**Rattus norvegicus Cdc42bpb (Serine/threonine-protein kinase MRCK beta) [Q7TT49]**

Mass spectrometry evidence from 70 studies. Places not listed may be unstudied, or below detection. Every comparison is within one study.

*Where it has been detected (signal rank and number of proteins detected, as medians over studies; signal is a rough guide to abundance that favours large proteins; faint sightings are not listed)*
- lateral septum | #270 of 3800 (1 study)
- neurointermediate lobe of pituitary | #460 of 7400 (2 studies, 420 to 510)
- medial prefrontal cortex | #450 of 4500 (1 study)
- nucleus accumbens | #530 of 5900 (2 studies, 360 to 700)
- frontal cortex | #630 of 5800 (2 studies, 290 to 960)
- medial amygdala | #610 of 4500 (1 study)
- INS-1E cells | #1000 of 10000 (1 study)
- cortical neurons | #720 of 4700 (1 study)
- PC12 cells | #670 of 3600 (3 studies, 400 to 1600)
- INS-1 832/13 cells | #640 of 3200 (1 study)
- hippocampus | #770 of 4400 (9 studies, middle half 750 to 1600)
- primitive heart tube | #1200 of 7100 (1 study)
- INS-1 cells | #1200 of 5000 (1 study)
- biotube graft | #670 of 1600 (1 study)
- heart primordium | #1500 of 7200 (1 study)
- glomerulus | #1500 of 6200 (1 study)
- cardiac fibroblasts | #1000 of 2800 (1 study)
- cardiomyocytes | #1300 of 4200 (2 studies, 1300 to 1400)
- brain | #1200 of 3300 (6 studies, 470 to 2400)
- muscle | #810 of 1400 (1 study)
- neocortex | #1300 of 3300 (1 study)
- bone marrow mesenchymal stromal cells | #2000 of 7300 (1 study)
- cerebral cortex | #1500 of 3900 (1 study)
- right ventricle | #1800 of 5300 (1 study)
- kidney | #1800 of 5100 (5 studies, 980 to 2100)
- spinal cord | #2000 of 6200 (3 studies, 1600 to 2900)
- left ventricle | #1900 of 5400 (1 study)
- left atrium | #1900 of 5600 (1 study)
- right atrium | #1900 of 5700 (1 study)
- lung | #1800 of 5100 (3 studies, 1100 to 2400)
- NR8383 cells | #2000 of 6000 (1 study)
- R28 cells | #1700 of 4200 (1 study)
- heart | #2000 of 5500 (4 studies, 930 to 2900)
- oligodendrocyte precursor cells | #1600 of 3400 (1 study)
- heart left ventricle | #1600 of 3300 (3 studies, 1200 to 1700)
- cultured neuronal cells | #2300 of 6300 (1 study)
- cerebellum molecular layer | #2100 of 5100 (1 study)
- kidney tubules | #2300 of 5900 (1 study)
- spleen | #1600 of 2600 (1 study)
- prostate | #2000 of 3900 (1 study)
- trigeminal ganglion | #2300 of 4800 (1 study)
- liver | #2000 of 3600 (8 studies, middle half 1500 to 2300)
- cardiomyocyte-neuron co-culture | #1700 of 2500 (1 study)
- Sertoli cells | #2300 of 4400 (1 study)
- testis | #2200 of 4200 (2 studies, 1600 to 2800)
- cerebellar white matter | #2500 of 4900 (1 study)
- spermatocytes | #3000 of 4300 (1 study)
- submandibular gland | #3100 of 4700 (1 study)

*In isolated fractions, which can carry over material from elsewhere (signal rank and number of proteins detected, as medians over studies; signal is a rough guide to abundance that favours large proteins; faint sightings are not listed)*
- spermatids, manchette | #99 of 1700 (1 study)
- frontal cortex, synaptosomes | #290 of 6700 (1 study)
- cultured neurons, membranes | #200 of 2300 (1 study)
- L6 myoblasts, membranes | #650 of 6200 (1 study)
- INS-1E cells, cytoplasm | #790 of 6800 (1 study)
- INS-1E cells, membranes | #950 of 9300 (1 study)
- hippocampus, synaptoneurosomes | #960 of 3800 (1 study)
- INS-1E cells, nucleus | #2100 of 9300 (1 study)

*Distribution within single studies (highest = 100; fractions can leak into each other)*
- brain 100, lung 71, kidney 59, heart 43, down to spleen 35
- lung 100, kidney 94, testis 57, skeletal muscle 35
- fractions of INS-1E cells: cytoplasm 100, membranes 60, whole 55, nucleus 22

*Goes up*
- Torin1 vs untreated, wild type, in rat RCS chondrosarcoma cells: 1.5× (n=4)

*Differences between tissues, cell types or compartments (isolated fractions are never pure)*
- cardiac fibroblasts vs cardiomyocytes, in Rattus norvegicus: 1.6× higher (n=3)
- nucleus vs total lysate, in Rattus norvegicus INS-1E cells: 2.4× lower (n=3)
- liver vs brain, in Rattus norvegicus: 2.7× lower (n=8, technical repeats)
- skeletal muscle vs liver, both fresh frozen, in Rattus norvegicus: 5.9× higher (n=4)
- skeletal muscle vs heart, in Rattus norvegicus: 2.1× higher (n=8, technical repeats)
- leg muscle vs kidney, in Rattus norvegicus: 2.4× lower (n=4)
- testis vs kidney, in Rattus norvegicus: 1.6× lower (n=4)

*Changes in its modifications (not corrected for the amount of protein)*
- S1692 phosphorylation (Q7TT49): hyperosmotic stress vs untreated, in differentiated rat L6 myotubes: 2.2× lower (n=3)
- S988 phosphorylation (Q7TT49): aripiprazole vs untreated, in differentiated rat L6 myotubes: quantified only in aripiprazole (n=4)
- S992 phosphorylation (Q7TT49): aripiprazole vs untreated, in differentiated rat L6 myotubes: quantified only in aripiprazole (n=4)